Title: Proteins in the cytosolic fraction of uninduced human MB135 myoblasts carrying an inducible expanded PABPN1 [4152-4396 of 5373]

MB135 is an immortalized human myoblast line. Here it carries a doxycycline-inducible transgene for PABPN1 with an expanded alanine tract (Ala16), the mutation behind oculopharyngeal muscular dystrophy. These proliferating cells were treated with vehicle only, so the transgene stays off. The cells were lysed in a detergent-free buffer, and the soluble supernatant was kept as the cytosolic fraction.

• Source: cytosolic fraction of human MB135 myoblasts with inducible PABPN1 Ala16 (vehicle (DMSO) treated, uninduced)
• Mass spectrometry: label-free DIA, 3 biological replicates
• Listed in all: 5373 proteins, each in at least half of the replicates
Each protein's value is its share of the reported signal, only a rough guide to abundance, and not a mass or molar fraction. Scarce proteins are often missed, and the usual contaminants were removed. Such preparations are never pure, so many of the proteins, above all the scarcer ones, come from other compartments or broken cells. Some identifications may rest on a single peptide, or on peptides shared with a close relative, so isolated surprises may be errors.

• PTBP3/PTBP1 Polypyrimidine tract-binding protein 3 [O95758]	12 ppm
• ATP6V0A2 V-type proton ATPase 116 kDa subunit a 2 [Q9Y487]	12 ppm, known location: cell membrane and endosome membrane
• ARHGEF17 Rho guanine nucleotide exchange factor 17 [Q96PE2]	12 ppm
• FIP1L1 Pre-mRNA 3'-end-processing factor FIP1 [Q6UN15]	12 ppm, known location: nucleus
• FANCD2 Fanconi anemia group D2 protein [Q9BXW9]	12 ppm, known location: nucleus
• TERF2 Telomeric repeat-binding factor 2 [Q15554]	11 ppm, known location: nucleus and chromosome
• SMARCA4 SWI/SNF-related matrix-associated actin-dependent regulator of chromatin subfamily A member 4 [P51532]	11 ppm, known location: nucleus
• TMEM237 Transmembrane protein 237 [Q96Q45]	11 ppm, known location: membrane and cell projection
• TENM3 Teneurin-3 [Q9P273]	11 ppm, known location: cell membrane and cell projection
• HYCC1 Hyccin [Q9BYI3]	11 ppm, known location: cytoplasm and cytosol
• WDR91 WD repeat-containing protein 91 [A4D1P6]	11 ppm, known location: early endosome membrane and late endosome membrane
• SOAT1 Sterol O-acyltransferase 1 [P35610]	11 ppm, known location: endoplasmic reticulum
• LYRM7 Complex III assembly factor LYRM7 [Q5U5X0]	11 ppm, known location: mitochondrion
• MBOAT2 Membrane-bound glycerophospholipid O-acyltransferase 2 [Q6ZWT7]	11 ppm, known location: endoplasmic reticulum
• ASPSCR1 Tether containing UBX domain for GLUT4 [Q9BZE9]	11 ppm, known location: endomembrane system and endoplasmic reticulum
• ADAR Double-stranded RNA-specific adenosine deaminase [P55265]	11 ppm, known location: cytoplasm and nucleus
• TRMT6 tRNA (adenine(58)-N(1))-methyltransferase non-catalytic subunit TRM6 [Q9UJA5]	11 ppm, known location: nucleus
• CHKB Choline/ethanolamine kinase [Q9Y259]	11 ppm
• PACS1 Phosphofurin acidic cluster sorting protein 1 [Q6VY07]	11 ppm, known location: Golgi
• POM121C/POM121 Nuclear envelope pore membrane protein POM 121C [A8CG34]	11 ppm, detected in 2 of 3, known location: nucleus and nuclear pore complex
• AKAP9 A-kinase anchor protein 9 [Q99996]	11 ppm, known location: Golgi and cytoplasm
• LSM1 U6 snRNA-associated Sm-like protein LSm1 [O15116]	11 ppm, known location: cytoplasm and p-body
• SPG21 Maspardin [Q9NZD8]	11 ppm, known location: cytoplasm and cytosol
• SLC25A20 Mitochondrial carnitine/acylcarnitine carrier protein [O43772]	11 ppm, known location: mitochondrion
• MPP1 55 kDa erythrocyte membrane protein [Q00013]	11 ppm, known location: cell membrane and cell projection
• UHRF2/UHRF1 E3 ubiquitin-protein ligase UHRF2 [Q96PU4]	11 ppm, known location: nucleus and chromosome
• NUP107 Nuclear pore complex protein Nup107 [P57740]	11 ppm, known location: nucleus and nuclear pore complex
• SLC25A40 Mitochondrial glutathione transporter SLC25A40 [Q8TBP6]	11 ppm, known location: mitochondrion
• PROS1 Vitamin K-dependent protein S [P07225]	11 ppm, known location: secreted
• LTBP3 Latent-transforming growth factor beta-binding protein 3 [Q9NS15]	11 ppm, known location: secreted and extracellular space
• CSNK1E Casein kinase I isoform epsilon [P49674]	11 ppm, detected in 2 of 3, known location: cytoplasm and nucleus
• MT-ND3 NADH-ubiquinone oxidoreductase chain 3 [P03897]	11 ppm, known location: mitochondrion
• DHTKD1 2-oxoadipate dehydrogenase complex component E1 [Q96HY7]	11 ppm, known location: mitochondrion
• AIFM2 Ferroptosis suppressor protein 1 [Q9BRQ8]	11 ppm, known location: lipid droplet and cell membrane
• ERI1 3'-5' exoribonuclease 1 [Q8IV48]	11 ppm, known location: cytoplasm and nucleus
• KDM4B Lysine-specific demethylase 4B [O94953]	11 ppm, known location: nucleus
• IMPDH1 Inosine-5'-monophosphate dehydrogenase 1 [P20839]	11 ppm, known location: cytoplasm and nucleus
• GEMIN4 Gem-associated protein 4 [P57678]	11 ppm, known location: cytoplasm and nucleus
• MGME1 Mitochondrial genome maintenance exonuclease 1 [Q9BQP7]	11 ppm, known location: mitochondrion
• NCAPD3 Condensin-2 complex subunit D3 [P42695]	11 ppm, known location: nucleus
• VPS39 Vam6/Vps39-like protein [Q96JC1]	11 ppm, known location: cytoplasm and lysosome
• RTF2 Replication termination factor 2 [Q9BY42]	11 ppm, known location: chromosome
• NRF1 Nuclear respiratory factor 1 [Q16656]	11 ppm, known location: nucleus
• FBXO4 F-box only protein 4 [Q9UKT5]	11 ppm, known location: cytoplasm
• WASHC2C WASH complex subunit 2C [Q9Y4E1]	11 ppm, known location: early endosome membrane and cell membrane
• SLC8A1 Sodium/calcium exchanger 1 [P32418]	11 ppm, known location: cell membrane
• GTF3C1 General transcription factor 3C polypeptide 1 [Q12789]	11 ppm, known location: nucleus
• SCLY Selenocysteine lyase [Q96I15]	11 ppm, known location: cytoplasm and cytosol
• NGLY1 Peptide-N(4)-(N-acetyl-beta-glucosaminyl)asparagine amidase [Q96IV0]	11 ppm, known location: cytoplasm
• CRNKL1 Crooked neck-like protein 1 [Q9BZJ0]	11 ppm, known location: nucleus
• CNOT8 CCR4-NOT transcription complex subunit 8 [Q9UFF9]	11 ppm, known location: cytoplasm and nucleus
• EXOSC10 Exosome complex component 10 [Q01780]	11 ppm, known location: cytoplasm and nucleus
• CHPF2 Chondroitin sulfate glucuronyltransferase [Q9P2E5]	11 ppm, known location: Golgi
• ZWILCH Protein zwilch homolog [Q9H900]	11 ppm, known location: chromosome and centromere
• WLS Protein wntless homolog [Q5T9L3]	11 ppm, known location: Golgi and cytoplasmic vesicle membrane
• TSSC4 U5 small nuclear ribonucleoprotein TSSC4 [Q9Y5U2]	11 ppm, known location: nucleus and cytoplasm
• CDK7 Cyclin-dependent kinase 7 [P50613]	11 ppm, known location: nucleus and cytoplasm
• BET1 BET1 homolog [O15155]	11 ppm, known location: endoplasmic reticulum and Golgi
• ARHGEF18 Rho guanine nucleotide exchange factor 18 [Q6ZSZ5]	11 ppm, known location: cytoplasm and cytoskeleton
• CENPF Centromere protein F [P49454]	11 ppm, known location: cytoplasm and perinuclear region
• RBM15 RNA-binding protein 15 [Q96T37]	11 ppm, known location: nucleus and nucleoplasm
• GPR107 Protein GPR107 [Q5VW38]	11 ppm, known location: cell membrane and Golgi
• NCAPG2 Condensin-2 complex subunit G2 [Q86XI2]	11 ppm, known location: nucleus
• CHMP1B Charged multivesicular body protein 1b [Q7LBR1]	11 ppm, known location: cytoplasm and cytosol
• CSTF1 Cleavage stimulation factor subunit 1 [Q05048]	11 ppm, known location: nucleus
• BOD1L1 Biorientation of chromosomes in cell division protein 1-like 1 [Q8NFC6]	11 ppm, known location: chromosome
• MBLAC2 Acyl-coenzyme A thioesterase MBLAC2 [Q68D91]	11 ppm, known location: endoplasmic reticulum and cell membrane
• CCDC12 Coiled-coil domain-containing protein 12 [Q8WUD4]	11 ppm, detected in 2 of 3
• GNE Bifunctional UDP-N-acetylglucosamine 2-epimerase/N-acetylmannosamine kinase [Q9Y223]	11 ppm, known location: cytoplasm and cytosol
• GPC6 Glypican-6 [Q9Y625]	11 ppm, known location: cell membrane and secreted
• FAM20B Glycosaminoglycan xylosylkinase [O75063]	11 ppm, known location: Golgi
• KLHL22 Kelch-like protein 22 [Q53GT1]	11 ppm, known location: cytoplasm and cytosol
• UPF2 Regulator of nonsense transcripts 2 [Q9HAU5]	11 ppm, known location: cytoplasm and perinuclear region
• FUT11 GDP-fucose protein O-fucosyltransferase 4 [Q495W5]	11 ppm, known location: endoplasmic reticulum
• PEX5 Peroxisomal targeting signal 1 receptor [P50542]	11 ppm, known location: cytoplasm and cytosol
• MFAP1 Microfibrillar-associated protein 1 [P55081]	11 ppm, known location: nucleus
• ITSN1 Intersectin-1 [Q15811]	11 ppm, known location: endomembrane system and synapse
• GABPA GA-binding protein alpha chain [Q06546]	11 ppm, known location: nucleus
• RPTOR Regulatory-associated protein of mTOR [Q8N122]	11 ppm, known location: lysosome and cytoplasm
• POLA1 DNA polymerase alpha catalytic subunit [P09884]	11 ppm, known location: nucleus and cytoplasm
• TMEM50A Transmembrane protein 50A [O95807]	11 ppm, known location: membrane
• SRGAP2/SRGAP1 SLIT-ROBO Rho GTPase-activating protein 2 [O75044]	11 ppm, known location: cell membrane and cell projection
• RSRC2 Arginine/serine-rich coiled-coil protein 2 [Q7L4I2]	11 ppm
• FZD1 Frizzled-1 [Q9UP38]	11 ppm, known location: cell membrane
• SRXN1 Sulfiredoxin-1 [Q9BYN0]	11 ppm, known location: cytoplasm
• CEP131 Centrosomal protein of 131 kDa [Q9UPN4]	11 ppm, known location: cytoplasm and cytoskeleton
• IPO13 Importin-13 [O94829]	11 ppm, known location: cytoplasm and nucleus
• SLC20A2 Sodium-dependent phosphate transporter 2 [Q08357]	11 ppm, known location: cell membrane and apical cell membrane
• SLC39A11 Zinc transporter ZIP11 [Q8N1S5]	11 ppm, known location: cell membrane and nucleus
• TRIM65 E3 ubiquitin-protein ligase TRIM65 [Q6PJ69]	11 ppm, known location: cytoplasm
• GRAMD2B GRAM domain-containing protein 2B [Q96HH9]	11 ppm
• ABRACL Costars family protein ABRACL [Q9P1F3]	11 ppm
• COMMD3 COMM domain-containing protein 3 [Q9UBI1]	11 ppm, known location: cytoplasm and nucleus
• PPIP5K2 Inositol hexakisphosphate and diphosphoinositol-pentakisphosphate kinase 2 [O43314]	11 ppm, known location: cytoplasm and cytosol
• TRIM4 E3 ubiquitin-protein ligase TRIM4 [Q9C037]	11 ppm, known location: cytoplasm
• UBAC1 Ubiquitin-associated domain-containing protein 1 [Q9BSL1]	11 ppm, known location: cytoplasm
• APAF1 Apoptotic protease-activating factor 1 [O14727]	11 ppm, known location: cytoplasm
• RASSF4 Ras association domain-containing protein 4 [Q9H2L5]	11 ppm
• SUMO1 Small ubiquitin-related modifier 1 [P63165]	11 ppm, known location: nucleus and cytoplasm
• BOLA3 BolA-like protein 3 [Q53S33]	11 ppm, known location: mitochondrion
• AKTIP AKT-interacting protein [Q9H8T0]	11 ppm, known location: cytoplasm and cell membrane
• ATP2B2 Plasma membrane calcium-transporting ATPase 2 [Q01814]	11 ppm, known location: cell membrane and synapse
• ARHGEF11 Rho guanine nucleotide exchange factor 11 [O15085]	10 ppm, known location: cytoplasm and membrane
• ATP13A3 Polyamine-transporting ATPase 13A3 [Q9H7F0]	10 ppm, known location: recycling endosome membrane and early endosome membrane
• SLC4A1AP Kanadaptin [Q9BWU0]	10 ppm, known location: nucleus and cytoplasm
• NAA20 N-alpha-acetyltransferase 20 [P61599]	10 ppm, known location: cytoplasm and nucleus
• SPG11 Spatacsin [Q96JI7]	10 ppm, known location: cytoplasm and cytosol
• CTNNBL1 Beta-catenin-like protein 1 [Q8WYA6]	10 ppm, known location: nucleus and cytoplasm
• BAK1 Bcl-2 homologous antagonist/killer [Q16611]	10 ppm, known location: mitochondrion
• ASTN2 Astrotactin-2 [O75129]	10 ppm, known location: membrane and perikaryon
• TMEM115 Transmembrane protein 115 [Q12893]	10 ppm, known location: Golgi
• GTF3C4 General transcription factor 3C polypeptide 4 [Q9UKN8]	10 ppm, known location: nucleus
• CAPN7 Calpain-7 [Q9Y6W3]	10 ppm, known location: nucleus
• RPL22L1 Ribosomal protein eL22-like [Q6P5R6]	10 ppm
• B3GALT6 Beta-1,3-galactosyltransferase 6 [Q96L58]	10 ppm, known location: Golgi
• BAG4 BAG family molecular chaperone regulator 4 [O95429]	10 ppm, known location: cytoplasm
• RBPJ Recombining binding protein suppressor of hairless [Q06330]	10 ppm, known location: nucleus and cytoplasm
• ANAPC4 Anaphase-promoting complex subunit 4 [Q9UJX5]	10 ppm, known location: nucleus
• COPRS Coordinator of PRMT5 and differentiation stimulator [Q9NQ92]	10 ppm, known location: nucleus
• CHD1/CHD2/CHD8 Chromodomain-helicase-DNA-binding protein 1 [O14646]	10 ppm, known location: nucleus and cytoplasm
• DNAJB2 DnaJ homolog subfamily B member 2 [P25686]	10 ppm, known location: cytoplasm and nucleus
• UNC93B1 Protein unc-93 homolog B1 [Q9H1C4]	10 ppm, known location: endoplasmic reticulum and endosome
• USP22 Ubiquitin carboxyl-terminal hydrolase 22 [Q9UPT9]	10 ppm, known location: nucleus and cytoplasm
• MINK1 Misshapen-like kinase 1 [Q8N4C8]	10 ppm, known location: cytoplasm and postsynaptic density
• MRPL53 Large ribosomal subunit protein mL53 [Q96EL3]	10 ppm, known location: mitochondrion
• DNAJC16 DnaJ homolog subfamily C member 16 [Q9Y2G8]	10 ppm, known location: endoplasmic reticulum
• CDH4 Cadherin-4 [P55283]	10 ppm, known location: cell membrane
• GOSR2 Golgi SNAP receptor complex member 2 [O14653]	10 ppm, known location: Golgi and endoplasmic reticulum
• PPWD1 Peptidylprolyl isomerase domain and WD repeat-containing protein 1 [Q96BP3]	10 ppm, known location: nucleus
• TDRD7 Tudor domain-containing protein 7 [Q8NHU6]	10 ppm, known location: cytoplasm
• LPGAT1 Acyl-CoA:lysophosphatidylglycerol acyltransferase 1 [Q92604]	10 ppm, known location: endoplasmic reticulum
• RANBP6 Ran-binding protein 6 [O60518]	10 ppm, known location: cytoplasm and nucleus
• RBM7 RNA-binding protein 7 [Q9Y580]	10 ppm, known location: nucleus and nucleoplasm
• PHPT1 14 kDa phosphohistidine phosphatase [Q9NRX4]	10 ppm, known location: cytoplasm
• TGFB2 Transforming growth factor beta-2 proprotein [P61812]	10 ppm, known location: secreted and extracellular space
• PRIM1 DNA primase small subunit [P49642]	10 ppm
• SPATA20 Spermatogenesis-associated protein 20 [Q8TB22]	10 ppm, known location: secreted
• DOCK9 Dedicator of cytokinesis protein 9 [Q9BZ29]	10 ppm, known location: endomembrane system
• MED15 Mediator of RNA polymerase II transcription subunit 15 [Q96RN5]	10 ppm, known location: cytoplasm and nucleus
• RCHY1 RING finger and CHY zinc finger domain-containing protein 1 [Q96PM5]	10 ppm, known location: nucleus and cytoplasm
• SPTLC3 Serine palmitoyltransferase 3 [Q9NUV7]	10 ppm, known location: endoplasmic reticulum
• TBC1D20 TBC1 domain family member 20 [Q96BZ9]	10 ppm, known location: membrane
• SLC38A10 Solute carrier family 38 member 10 [Q9HBR0]	10 ppm, known location: membrane
• COL18A1 Collagen alpha-1(XVIII) chain [P39060]	10 ppm, known location: secreted and extracellular space
• UNG Uracil-DNA glycosylase [P13051]	10 ppm, known location: mitochondrion and nucleus
• SMTN Smoothelin [P53814]	10 ppm, known location: cytoplasm and cytoskeleton
• KLC4 Kinesin light chain 4 [Q9NSK0]	10 ppm, known location: cytoplasm and cytoskeleton
• YTHDF1 YTH domain-containing family protein 1 [Q9BYJ9]	10 ppm, known location: cytoplasm and p-body
• COL6A3 Collagen alpha-3(VI) chain [P12111]	10 ppm, known location: secreted and extracellular space
• FRMD8 FERM domain-containing protein 8 [Q9BZ67]	10 ppm, known location: cytoplasm and cytosol
• MSH3 DNA mismatch repair protein Msh3 [P20585]	10 ppm
• SAFB2/SAFB Scaffold attachment factor B2 [Q14151]	10 ppm, known location: cytoplasm and nucleus
• AVEN Cell death regulator Aven [Q9NQS1]	10 ppm, known location: endomembrane system
• PALS1 Protein PALS1 [Q8N3R9]	10 ppm, known location: Golgi and cell membrane
• TMEM161A Transmembrane protein 161A [Q9NX61]	10 ppm, known location: membrane
• ATP6AP1 V-type proton ATPase subunit S1 [Q15904]	10 ppm, known location: endoplasmic reticulum and cytoplasmic vesicle
• MT-ND2 NADH-ubiquinone oxidoreductase chain 2 [P03891]	10 ppm, known location: mitochondrion
• FAM91A1 Protein FAM91A1 [Q658Y4]	10 ppm, known location: Golgi and cytoplasmic vesicle
• EFR3A Protein EFR3 homolog A [Q14156]	10 ppm, known location: cell membrane and cytoplasm
• LRP10 Low-density lipoprotein receptor-related protein 10 [Q7Z4F1]	10 ppm, known location: membrane and coated pit
• SIN3B Paired amphipathic helix protein Sin3b [O75182]	10 ppm, known location: nucleus
• PIK3CA Phosphatidylinositol 4,5-bisphosphate 3-kinase catalytic subunit alpha isoform [P42336]	10 ppm
• ZBED1 E3 SUMO-protein ligase ZBED1 [O96006]	10 ppm, known location: nucleus and pml body
• NDE1 Nuclear distribution protein nudE homolog 1 [Q9NXR1]	10 ppm, known location: cytoplasm and cytoskeleton
• BIRC6 Dual E2 ubiquitin-conjugating enzyme/E3 ubiquitin-protein ligase BIRC6 [Q9NR09]	10 ppm, known location: Golgi and endosome
• CUL7 Cullin-7 [Q14999]	9.9 ppm, known location: cytoplasm and cytoskeleton
• SLC30A6 Zinc transporter 6 [Q6NXT4]	9.9 ppm, known location: Golgi
• PNPLA8 Calcium-independent phospholipase A2-gamma [Q9NP80]	9.9 ppm, known location: endoplasmic reticulum and mitochondrion
• FOSL1 Fos-related antigen 1 [P15407]	9.9 ppm, known location: nucleus
• USP32 Ubiquitin carboxyl-terminal hydrolase 32 [Q8NFA0]	9.9 ppm, known location: Golgi
• PRCC Proline-rich protein PRCC [Q92733]	9.9 ppm, known location: nucleus
• TMEM208 Transmembrane protein 208 [Q9BTX3]	9.9 ppm, known location: endoplasmic reticulum
• DIAPH3 Protein diaphanous homolog 3 [Q9NSV4]	9.9 ppm, known location: cytoplasm and nucleus
• LRRC8A Volume-regulated anion channel subunit LRRC8A [Q8IWT6]	9.8 ppm, known location: cell membrane and lysosome
• FAM210B Protein FAM210B, mitochondrial [Q96KR6]	9.8 ppm, known location: mitochondrion
• GPHN Gephyrin [Q9NQX3]	9.8 ppm, known location: postsynaptic cell membrane and cell membrane
• EFEMP1 EGF-containing fibulin-like extracellular matrix protein 1 [Q12805]	9.8 ppm, known location: secreted and extracellular space
• GSTT1 Glutathione S-transferase theta-1 [P30711]	9.8 ppm, known location: cytoplasm
• DKC1 H/ACA ribonucleoprotein complex subunit DKC1 [O60832]	9.8 ppm, known location: nucleus and nucleolus
• RHOB Rho-related GTP-binding protein RhoB [P62745]	9.8 ppm, known location: late endosome membrane and cell membrane
• MRI1 Methylthioribose-1-phosphate isomerase [Q9BV20]	9.8 ppm, known location: nucleus and cytoplasm
• USP16 Ubiquitin carboxyl-terminal hydrolase 16 [Q9Y5T5]	9.8 ppm, known location: nucleus and cytoplasm
• RARS2 Probable arginine--tRNA ligase, mitochondrial [Q5T160]	9.7 ppm, known location: mitochondrion
• JCHAIN Immunoglobulin J chain [P01591]	9.7 ppm, known location: secreted
• LOXL1 Lysyl oxidase homolog 1 [Q08397]	9.7 ppm, known location: secreted and extracellular space
• THADA tRNA (32-2'-O)-methyltransferase regulator THADA [Q6YHU6]	9.7 ppm
• HTT Huntingtin [P42858]	9.7 ppm, known location: cytoplasm and nucleus
• CIAO2A Cytosolic iron-sulfur assembly component 2A [Q9H5X1]	9.7 ppm, known location: cytoplasm
• FAM8A1 Protein FAM8A1 [Q9UBU6]	9.7 ppm, known location: membrane
• SYNC Syncoilin [Q9H7C4]	9.7 ppm, known location: cytoplasm and perinuclear region
• SYTL2 Synaptotagmin-like protein 2 [Q9HCH5]	9.7 ppm, known location: cytoplasm and cell membrane
• CEP44 Centrosomal protein of 44 kDa [Q9C0F1]	9.7 ppm, known location: cytoplasm and cytoskeleton
• NAV1 Neuron navigator 1 [Q8NEY1]	9.7 ppm, known location: cytoplasm and cytoskeleton
• TDP2 Tyrosyl-DNA phosphodiesterase 2 [O95551]	9.7 ppm, known location: nucleus and pml body
• C9orf78 Splicing factor C9orf78 [Q9NZ63]	9.7 ppm, known location: nucleus and chromosome
• DHX57 Putative ATP-dependent RNA helicase DHX57 [Q6P158]	9.6 ppm
• CKAP2L Cytoskeleton-associated protein 2-like [Q8IYA6]	9.6 ppm, known location: cytoplasm and cytoskeleton
• LETMD1 LETM1 domain-containing protein 1 [Q6P1Q0]	9.6 ppm, known location: mitochondrion and nucleus
• HEATR6 HEAT repeat-containing protein 6 [Q6AI08]	9.6 ppm
• PHAF1 Phagosome assembly factor 1 [Q9BSU1]	9.6 ppm, known location: cytoplasm and preautophagosomal structure
• DCAF11 DDB1- and CUL4-associated factor 11 [Q8TEB1]	9.6 ppm
• GLYR1 Cytokine-like nuclear factor N-PAC [Q49A26]	9.6 ppm, detected in 2 of 3, known location: nucleus and chromosome
• NUMA1 Nuclear mitotic apparatus protein 1 [Q14980]	9.6 ppm, known location: nucleus and nucleoplasm
• CCDC9 Coiled-coil domain-containing protein 9 [Q9Y3X0]	9.6 ppm
• ZEB1 Zinc finger E-box-binding homeobox 1 [P37275]	9.6 ppm, known location: nucleus
• BNIP3 BCL2/adenovirus E1B 19 kDa protein-interacting protein 3 [Q12983]	9.6 ppm, known location: mitochondrion
• ISG15 Ubiquitin-like protein ISG15 [P05161]	9.6 ppm, known location: cytoplasm and secreted
• PTRHD1 Putative peptidyl-tRNA hydrolase PTRHD1 [Q6GMV3]	9.6 ppm
• DIP2B Disco-interacting protein 2 homolog B [Q9P265]	9.6 ppm, known location: cell projection and dendrite
• TMEM184B Transmembrane protein 184B [Q9Y519]	9.6 ppm, known location: membrane
• DTX3L E3 ubiquitin-protein ligase DTX3L [Q8TDB6]	9.6 ppm, known location: cytoplasm and nucleus
• TSPYL1 Testis-specific Y-encoded-like protein 1 [Q9H0U9]	9.5 ppm, detected in 2 of 3, known location: nucleus and nucleolus
• DESI2 Deubiquitinase DESI2 [Q9BSY9]	9.5 ppm, known location: cytoplasm
• LIG4 DNA ligase 4 [P49917]	9.5 ppm, known location: nucleus
• NUP50 Nuclear pore complex protein Nup50 [Q9UKX7]	9.5 ppm, detected in 2 of 3, known location: nucleus and nuclear pore complex
• MAP3K6 Mitogen-activated protein kinase kinase kinase 6 [O95382]	9.5 ppm
• PHLDB2 Pleckstrin homology-like domain family B member 2 [Q86SQ0]	9.5 ppm, known location: cytoplasm and cell cortex
• DCAF6 DDB1- and CUL4-associated factor 6 [Q58WW2]	9.5 ppm, known location: nucleus
• CCND3 G1/S-specific cyclin-D3 [P30281]	9.5 ppm, known location: nucleus and cytoplasm
• NEMP1 Nuclear envelope integral membrane protein 1 [O14524]	9.5 ppm, known location: nucleus
• HPS5 BLOC-2 complex member HPS5 [Q9UPZ3]	9.5 ppm, known location: cytoplasm and cytosol
• TMEM128 Transmembrane protein 128 [Q5BJH2]	9.4 ppm, known location: membrane
• PDPK1 3-phosphoinositide-dependent protein kinase 1 [O15530]	9.4 ppm, known location: cytoplasm and nucleus
• P4HTM Transmembrane prolyl 4-hydroxylase [Q9NXG6]	9.4 ppm, known location: endoplasmic reticulum
• MVK Mevalonate kinase [Q03426]	9.4 ppm, known location: cytoplasm and peroxisome
• MTSS1 Protein MTSS 1 [O43312]	9.4 ppm, known location: cytoplasm and cytoskeleton
• DPY19L3 Protein C-mannosyl-transferase DPY19L3 [Q6ZPD9]	9.4 ppm, known location: endoplasmic reticulum
• LMBR1L/LMBR1 Protein LMBR1L [Q6UX01]	9.4 ppm, known location: cell membrane and endoplasmic reticulum
• MTCL2 Microtubule cross-linking factor 2 [O94964]	9.4 ppm, known location: cytoplasm and cytoskeleton
• CNOT4 CCR4-NOT transcription complex subunit 4 [O95628]	9.4 ppm, known location: cytoplasm and nucleus
• CHPT1 Cholinephosphotransferase 1 [Q8WUD6]	9.4 ppm, known location: Golgi
• BRI3 Membrane protein BRI3 [O95415]	9.4 ppm, known location: lysosome and cytoplasm
• STRIP2 Striatin-interacting protein 2 [Q9ULQ0]	9.4 ppm, known location: cytoplasm
• MTFP1 Mitochondrial fission process protein 1 [Q9UDX5]	9.3 ppm, known location: mitochondrion
• WDR54 WD repeat-containing protein 54 [Q9H977]	9.3 ppm, known location: vesicle and cytoplasm
• NT5C3A Cytosolic 5'-nucleotidase 3A [Q9H0P0]	9.3 ppm, known location: cytoplasm and endoplasmic reticulum
• RPS6KA5 Ribosomal protein S6 kinase alpha-5 [O75582]	9.3 ppm, known location: nucleus and cytoplasm
• CAPN5 Calpain-5 [O15484]	9.3 ppm
• UBE3B Ubiquitin-protein ligase E3B [Q7Z3V4]	9.3 ppm, known location: postsynaptic density
• ATRN Attractin [O75882]	9.3 ppm, known location: cell membrane and secreted
• PARG Poly(ADP-ribose) glycohydrolase [Q86W56]	9.3 ppm, known location: nucleus and cytoplasm
• SDR39U1 Epimerase family protein SDR39U1 [Q9NRG7]	9.3 ppm
• MIPEP Mitochondrial intermediate peptidase [Q99797]	9.3 ppm, known location: mitochondrion
• TMEM47 Transmembrane protein 47 [Q9BQJ4]	9.3 ppm, detected in 2 of 3, known location: membrane and cell junction
• DNM3 Dynamin-3 [Q9UQ16]	9.3 ppm, known location: cytoplasm and cytoskeleton